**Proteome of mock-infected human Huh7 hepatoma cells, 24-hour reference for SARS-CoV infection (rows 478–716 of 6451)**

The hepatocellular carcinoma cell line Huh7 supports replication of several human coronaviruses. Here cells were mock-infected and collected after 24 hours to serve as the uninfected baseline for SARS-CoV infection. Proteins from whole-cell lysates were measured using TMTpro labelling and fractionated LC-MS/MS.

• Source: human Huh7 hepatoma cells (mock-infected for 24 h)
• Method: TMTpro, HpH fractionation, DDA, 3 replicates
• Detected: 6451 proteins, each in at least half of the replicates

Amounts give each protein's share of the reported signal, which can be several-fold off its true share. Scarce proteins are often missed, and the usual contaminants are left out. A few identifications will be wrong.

symbol	accession	name	share (%)
IDE	P14735	Insulin-degrading enzyme	0.046
NIPSNAP1	Q9BPW8	Protein NipSnap homolog 1	0.046
PSMC1	P62191	26S proteasome regulatory subunit 4	0.046
GLG1	Q92896	Golgi apparatus protein 1	0.046
PACSIN2	Q9UNF0	Protein kinase C and casein kinase substrate in neurons protein 2	0.046
TPP2	P29144	Tripeptidyl-peptidase 2	0.046
PDCD11	Q14690	Protein RRP5 homolog	0.046
RPL35	P42766	Large ribosomal subunit protein uL29	0.046
STAU1	O95793	Double-stranded RNA-binding protein Staufen homolog 1	0.045
AK4	P27144	Adenylate kinase 4, mitochondrial	0.045
USP14	P54578	Ubiquitin carboxyl-terminal hydrolase 14	0.045
FEN1	P39748	Flap endonuclease 1	0.045
RAB11B	Q15907	Ras-related protein Rab-11B	0.045
DEK	P35659	Protein DEK	0.045
COX4I1	P13073	Cytochrome c oxidase subunit 4 isoform 1, mitochondrial	0.045
SEC63	Q9UGP8	Translocation protein SEC63 homolog	0.045
POLR2A	P24928	DNA-directed RNA polymerase II subunit RPB1	0.045
ERO1A	Q96HE7	ERO1-like protein alpha	0.044
EIF4G2	P78344	Eukaryotic translation initiation factor 4 gamma 2	0.044
HEXB	P07686	Beta-hexosaminidase subunit beta	0.044
GSR	P00390	Glutathione reductase, mitochondrial	0.044
LARP1	Q6PKG0	La-related protein 1	0.044
SEC23A	Q15436	Protein transport protein Sec23A	0.044
SERPINB1	P30740	Leukocyte elastase inhibitor	0.044
MAN1A1	P33908	Mannosyl-oligosaccharide 1,2-alpha-mannosidase IA	0.044
AK3	Q9UIJ7	GTP:AMP phosphotransferase AK3, mitochondrial	0.044
CNOT1	A5YKK6	CCR4-NOT transcription complex subunit 1	0.044
TIMM44	O43615	Mitochondrial import inner membrane translocase subunit TIM44	0.044
SMARCA1	P28370	SWI/SNF-related matrix-associated actin-dependent regulator of chromatin subfamily A member 1	0.044
AGR2	O95994	Anterior gradient protein 2 homolog	0.044
RPL23	P62829	Large ribosomal subunit protein uL14	0.044
OAT	P04181	Ornithine aminotransferase, mitochondrial	0.043
PFKM	P08237	ATP-dependent 6-phosphofructokinase, muscle type	0.043
PSME2	Q9UL46	Proteasome activator complex subunit 2	0.043
NAA15	Q9BXJ9	N-alpha-acetyltransferase 15, NatA auxiliary subunit	0.043
APOE	P02649	Apolipoprotein E	0.043
SLC3A2	P08195	Amino acid transporter heavy chain SLC3A2	0.043
PSMB7	Q99436	Proteasome subunit beta type-7	0.043
ABCD3	P28288	ATP-binding cassette sub-family D member 3	0.043
TCERG1	O14776	Transcription elongation regulator 1	0.043
UGP2	Q16851	UTP--glucose-1-phosphate uridylyltransferase	0.043
ANPEP	P15144	Aminopeptidase N	0.043
CTNND1	O60716	Catenin delta-1	0.043
SMARCA4	P51532	SWI/SNF-related matrix-associated actin-dependent regulator of chromatin subfamily A member 4	0.043
EIF2S3	P41091	Eukaryotic translation initiation factor 2 subunit 3	0.042
RBMX	P38159	RNA-binding motif protein, X chromosome	0.042
CTNNA1	P35221	Catenin alpha-1	0.042
HSDL2	Q6YN16	Hydroxysteroid dehydrogenase-like protein 2	0.042
SUCLG2	Q96I99	Succinate--CoA ligase [GDP-forming] subunit beta, mitochondrial	0.042
SMC4	Q9NTJ3	Structural maintenance of chromosomes protein 4	0.042
CYP51A1	Q16850	Lanosterol 14-alpha demethylase	0.042
GFPT1	Q06210	Glutamine--fructose-6-phosphate aminotransferase [isomerizing] 1	0.042
ABCF1	Q8NE71	ATP-binding cassette sub-family F member 1	0.042
GTPBP4	Q9BZE4	GTP-binding protein 4	0.042
HP1BP3	Q5SSJ5	Heterochromatin protein 1-binding protein 3	0.042
MTA2	O94776	Metastasis-associated protein MTA2	0.042
UBA2	Q9UBT2	SUMO-activating enzyme subunit 2	0.042
SSBP1	Q04837	Single-stranded DNA-binding protein, mitochondrial	0.042
DDX46	Q7L014	Probable ATP-dependent RNA helicase DDX46	0.042
LMAN1	P49257	Protein ERGIC-53	0.042
MIA3	Q5JRA6	Transport and Golgi organization protein 1 homolog	0.042
CLPX	O76031	ATP-dependent clpX-like chaperone, mitochondrial	0.042
RPL21	P46778	Large ribosomal subunit protein eL21	0.042
NUP155	O75694	Nuclear pore complex protein Nup155	0.041
EIF2S2	P20042	Eukaryotic translation initiation factor 2 subunit 2	0.041
TUBB	P07437	Tubulin beta chain	0.041
H1-1	Q02539	Histone H1.1	0.041
UQCRC1	P31930	Cytochrome b-c1 complex subunit 1, mitochondrial	0.041
ERLIN1	O75477	Erlin-1	0.041
SDF4	Q9BRK5	45 kDa calcium-binding protein	0.041
SEPTIN7	Q16181	Septin-7	0.041
PPA2	Q9H2U2	Inorganic pyrophosphatase 2, mitochondrial	0.041
CLIC1	O00299	Chloride intracellular channel protein 1	0.041
PSMA6	P60900	Proteasome subunit alpha type-6	0.041
PSMC6	P62333	26S proteasome regulatory subunit 10B	0.041
LTA4H	P09960	Leukotriene A-4 hydrolase	0.041
PYCR1	P32322	Pyrroline-5-carboxylate reductase 1, mitochondrial	0.041
NME1	P15531	Nucleoside diphosphate kinase A	0.041
EIF5B	O60841	Eukaryotic translation initiation factor 5B	0.041
PRRC2C	Q9Y520	Protein PRRC2C	0.041
APEX1	P27695	DNA repair nuclease/redox regulator APEX1	0.041
RBM3	P98179	RNA-binding protein 3	0.041
MYO6	Q9UM54	Unconventional myosin-VI	0.041
HNRNPH1	P31943	Heterogeneous nuclear ribonucleoprotein H	0.04
ICAM1	P05362	Intercellular adhesion molecule 1	0.04
TBRG4	Q969Z0	FAST kinase domain-containing protein 4	0.04
HNRNPDL	O14979	Heterogeneous nuclear ribonucleoprotein D-like	0.04
RPS5	P46782	Small ribosomal subunit protein uS7	0.04
EZR	P15311	Ezrin	0.04
HADH	Q16836	Hydroxyacyl-coenzyme A dehydrogenase, mitochondrial	0.04
DDX18	Q9NVP1	ATP-dependent RNA helicase DDX18	0.04
DDX1	Q92499	ATP-dependent RNA helicase DDX1	0.04
ATP5PD	O75947	ATP synthase peripheral stalk subunit d, mitochondrial	0.04
ASPH	Q12797	Aspartyl/asparaginyl beta-hydroxylase	0.04
P3H1	Q32P28	Prolyl 3-hydroxylase 1	0.04
SSRP1	Q08945	FACT complex subunit SSRP1	0.04
MTREX	P42285	Exosome RNA helicase MTR4	0.04
NDUFS1	P28331	NADH-ubiquinone oxidoreductase 75 kDa subunit, mitochondrial	0.04
CBX3	Q13185	Chromobox protein homolog 3	0.04
RAB1B	Q9H0U4	Ras-related protein Rab-1B	0.039
ATP1B1	P05026	Sodium/potassium-transporting ATPase subunit beta-1	0.039
SNRNP70	P08621	U1 small nuclear ribonucleoprotein 70 kDa	0.039
MAPRE1	Q15691	Microtubule-associated protein RP/EB family member 1	0.039
NOP2	P46087	28S rRNA (cytosine(4447)-C(5))-methyltransferase	0.039
DKC1	O60832	H/ACA ribonucleoprotein complex subunit DKC1	0.039
PCYOX1	Q9UHG3	Prenylcysteine oxidase 1	0.039
SMARCA5	O60264	SWI/SNF-related matrix-associated actin-dependent regulator of chromatin subfamily A member 5	0.039
ATP13A1	Q9HD20	Endoplasmic reticulum transmembrane helix translocase	0.039
PSMA4	P25789	Proteasome subunit alpha type-4	0.039
FDPS	P14324	Farnesyl pyrophosphate synthase	0.039
API5	Q9BZZ5	Apoptosis inhibitor 5	0.039
DYNC1LI1	Q9Y6G9	Cytoplasmic dynein 1 light intermediate chain 1	0.039
APMAP	Q9HDC9	Adipocyte plasma membrane-associated protein	0.039
SART3	Q15020	Spliceosome associated factor 3, U4/U6 recycling protein	0.039
GFM1	Q96RP9	Elongation factor G, mitochondrial	0.039
HNRNPAB	Q99729	Heterogeneous nuclear ribonucleoprotein A/B	0.039
EIF3I	Q13347	Eukaryotic translation initiation factor 3 subunit I	0.039
RAD23B	P54727	UV excision repair protein RAD23 homolog B	0.039
AP2M1	Q96CW1	AP-2 complex subunit mu	0.039
CEMIP2	Q9UHN6	Cell surface hyaluronidase CEMIP2	0.039
H2AZ2	Q71UI9	Histone H2A.V	0.039
GLDC	P23378	Glycine dehydrogenase (decarboxylating), mitochondrial	0.039
HEATR1	Q9H583	HEAT repeat-containing protein 1	0.039
ZNF638	Q14966	Zinc finger protein 638	0.039
DNAJA1	P31689	DnaJ homolog subfamily A member 1	0.039
CBX5	P45973	Chromobox protein homolog 5	0.039
TXN	P10599	Thioredoxin	0.038
SF3A3	Q12874	Splicing factor 3A subunit 3	0.038
RANBP1	P43487	Ran-specific GTPase-activating protein	0.038
ACAA2	P42765	3-ketoacyl-CoA thiolase, mitochondrial	0.038
MYL12B	O14950	Myosin regulatory light chain 12B	0.038
NUP98	P52948	Nuclear pore complex protein Nup98-Nup96	0.038
IGF2BP2	Q9Y6M1	Insulin-like growth factor 2 mRNA-binding protein 2	0.038
CPT2	P23786	Carnitine O-palmitoyltransferase 2, mitochondrial	0.038
PRKAR2A	P13861	cAMP-dependent protein kinase type II-alpha regulatory subunit	0.038
TMED10	P49755	Transmembrane emp24 domain-containing protein 10	0.038
PSMB5	P28074	Proteasome subunit beta type-5	0.038
TFAM	Q00059	Transcription factor A, mitochondrial	0.038
ACSS3	Q9H6R3	Acyl-CoA synthetase short-chain family member 3, mitochondrial	0.038
LIG3	P49916	DNA ligase 3	0.038
PCBP2	Q15366	Poly(rC)-binding protein 2	0.038
SLC16A3	O15427	Monocarboxylate transporter 4	0.038
BCAM	P50895	Basal cell adhesion molecule	0.038
SDHB	P21912	Succinate dehydrogenase [ubiquinone] iron-sulfur subunit, mitochondrial	0.038
CLINT1	Q14677	Clathrin interactor 1	0.038
UBR4	Q5T4S7	E3 ubiquitin-protein ligase UBR4	0.038
NOP58	Q9Y2X3	Nucleolar protein 58	0.037
CCAR1	Q8IX12	Cell division cycle and apoptosis regulator protein 1	0.037
ANP32B	Q92688	Acidic leucine-rich nuclear phosphoprotein 32 family member B	0.037
UMPS	P11172	Uridine 5'-monophosphate synthase	0.037
PSMD13	Q9UNM6	26S proteasome non-ATPase regulatory subunit 13	0.037
EPHX1	P07099	Epoxide hydrolase 1	0.037
GSTK1	Q9Y2Q3	Glutathione S-transferase kappa 1	0.037
DCTN1	Q14203	Dynactin subunit 1	0.037
EIF3E	P60228	Eukaryotic translation initiation factor 3 subunit E	0.037
NAT10	Q9H0A0	RNA cytidine acetyltransferase	0.037
LMAN2	Q12907	Vesicular integral-membrane protein VIP36	0.037
MYDGF	Q969H8	Myeloid-derived growth factor	0.037
EEF1D	P29692	Elongation factor 1-delta	0.037
PSME1	Q06323	Proteasome activator complex subunit 1	0.037
MAN2A1	Q16706	Alpha-mannosidase 2	0.037
PSIP1	O75475	PC4 and SFRS1-interacting protein	0.037
RTCB	Q9Y3I0	RNA-splicing ligase RtcB homolog	0.037
PSMA5	P28066	Proteasome subunit alpha type-5	0.037
RBM28	Q9NW13	RNA-binding protein 28	0.036
MDN1	Q9NU22	Midasin	0.036
PBXIP1	Q96AQ6	Pre-B-cell leukemia transcription factor-interacting protein 1	0.036
RUVBL1	Q9Y265	RuvB-like 1	0.036
CNN3	Q15417	Calponin-3	0.036
ALYREF	Q86V81	THO complex subunit 4	0.036
MESD	Q14696	LRP chaperone MESD	0.036
COX5B	P10606	Cytochrome c oxidase subunit 5B, mitochondrial	0.036
RETSAT	Q6NUM9	All-trans-retinol 13,14-reductase	0.036
SRP68	Q9UHB9	Signal recognition particle subunit SRP68	0.036
SRSF5	Q13243	Serine/arginine-rich splicing factor 5	0.036
CNPY2	Q9Y2B0	Protein canopy homolog 2	0.036
PSMC2	P35998	26S proteasome regulatory subunit 7	0.036
PSMC5	P62195	26S proteasome regulatory subunit 8	0.036
DDX23	Q9BUQ8	Probable ATP-dependent RNA helicase DDX23	0.036
OSBP	P22059	Oxysterol-binding protein 1	0.035
SUB1	P53999	Activated RNA polymerase II transcriptional coactivator p15	0.035
RCC1	P18754	Regulator of chromosome condensation	0.035
NUDT21	O43809	Cleavage and polyadenylation specificity factor subunit 5	0.035
CRYZ	Q08257	Quinone oxidoreductase	0.035
USP7	Q93009	Ubiquitin carboxyl-terminal hydrolase 7	0.035
RPA1	P27694	Replication protein A 70 kDa DNA-binding subunit	0.035
EHHADH	Q08426	Peroxisomal bifunctional enzyme	0.035
PPP2R1A	P30153	Serine/threonine-protein phosphatase 2A 65 kDa regulatory subunit A alpha isoform	0.035
PRDX5	P30044	Peroxiredoxin-5, mitochondrial	0.035
UBAP2L	Q14157	Ubiquitin-associated protein 2-like	0.035
RDH11	Q8TC12	Retinol dehydrogenase 11	0.035
CORO1B	Q9BR76	Coronin-1B	0.035
CMPK1	P30085	UMP-CMP kinase	0.035
EIF2S1	P05198	Eukaryotic translation initiation factor 2 subunit 1	0.035
RANGAP1	P46060	Ran GTPase-activating protein 1	0.035
ELAVL1	Q15717	ELAV-like protein 1	0.035
PDAP1	Q13442	28 kDa heat- and acid-stable phosphoprotein	0.035
SUGP2	Q8IX01	SURP and G-patch domain-containing protein 2	0.034
CYB5R3	P00387	NADH-cytochrome b5 reductase 3	0.034
PNN	Q9H307	Pinin	0.034
KPNA2	P52292	Importin subunit alpha-1	0.034
DARS2	Q6PI48	Aspartate--tRNA ligase, mitochondrial	0.034
ERP44	Q9BS26	Endoplasmic reticulum resident protein 44	0.034
FUBP3	Q96I24	Far upstream element-binding protein 3	0.034
PSMA7	O14818	Proteasome subunit alpha type-7	0.034
BLMH	Q13867	Bleomycin hydrolase	0.034
HNRNPUL1	Q9BUJ2	Heterogeneous nuclear ribonucleoprotein U-like protein 1	0.034
FLNC	Q14315	Filamin-C	0.034
ETF1	P62495	Eukaryotic peptide chain release factor subunit 1	0.034
MCCC2	Q9HCC0	Methylcrotonoyl-CoA carboxylase beta chain, mitochondrial	0.034
ARPC2	O15144	Actin-related protein 2/3 complex subunit 2	0.034
RPL34	P49207	Large ribosomal subunit protein eL34	0.034
PGRMC1	O00264	Membrane-associated progesterone receptor component 1	0.034
PDZK1	Q5T2W1	Na(+)/H(+) exchange regulatory cofactor NHE-RF3	0.034
AFDN	P55196	Afadin	0.034
RPL36	Q9Y3U8	Large ribosomal subunit protein eL36	0.034
FARSB	Q9NSD9	Phenylalanine--tRNA ligase beta subunit	0.034
COTL1	Q14019	Coactosin-like protein	0.034
PSMD14	O00487	26S proteasome non-ATPase regulatory subunit 14	0.034
CAPZB	P47756	F-actin-capping protein subunit beta	0.034
STT3A	P46977	Dolichyl-diphosphooligosaccharide--protein glycosyltransferase subunit STT3A	0.034
SUPT5H	O00267	Transcription elongation factor SPT5	0.034
PSMD6	Q15008	26S proteasome non-ATPase regulatory subunit 6	0.034
ACAD9	Q9H845	Complex I assembly factor ACAD9, mitochondrial	0.034
IDH3A	P50213	Isocitrate dehydrogenase [NAD] subunit alpha, mitochondrial	0.034
PDXDC1	Q6P996	Pyridoxal-dependent decarboxylase domain-containing protein 1	0.034
RPL18	Q07020	Large ribosomal subunit protein eL18	0.034
RPL9	P32969	Large ribosomal subunit protein uL6	0.034
FKBP10	Q96AY3	Peptidyl-prolyl cis-trans isomerase FKBP10	0.034
NUP214	P35658	Nuclear pore complex protein Nup214	0.034
ST6GAL1	P15907	Beta-galactoside alpha-2,6-sialyltransferase 1	0.033
YLPM1	P49750	YLP motif-containing protein 1	0.033
DNAJB1	P25685	DnaJ homolog subfamily B member 1	0.033
DDX27	Q96GQ7	Probable ATP-dependent RNA helicase DDX27	0.033
ARID3A	Q99856	AT-rich interactive domain-containing protein 3A	0.033
SUCLA2	Q9P2R7	Succinate--CoA ligase [ADP-forming] subunit beta, mitochondrial	0.033
PNPT1	Q8TCS8	Polyribonucleotide nucleotidyltransferase 1, mitochondrial	0.033
DNMT1	P26358	DNA (cytosine-5)-methyltransferase 1	0.033
AK2	P54819	Adenylate kinase 2, mitochondrial	0.033